== Mus musculus mCG_120563, MCG120563, isoform CRA_a ==

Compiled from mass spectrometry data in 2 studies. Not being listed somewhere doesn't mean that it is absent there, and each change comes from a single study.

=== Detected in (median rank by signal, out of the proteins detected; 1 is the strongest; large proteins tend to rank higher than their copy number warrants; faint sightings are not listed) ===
- posterior presomitic mesoderm: rank 2200 of 7400 (1 study)
- anterior presomitic mesoderm: rank 2900 of 7500 (1 study)
- somites: rank 3100 of 7500 (1 study)
- embryonic stem cells: rank 4100 of 7200 (1 study)

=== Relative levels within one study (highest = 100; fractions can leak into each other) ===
- posterior presomitic mesoderm 100, anterior presomitic mesoderm 54, somites 45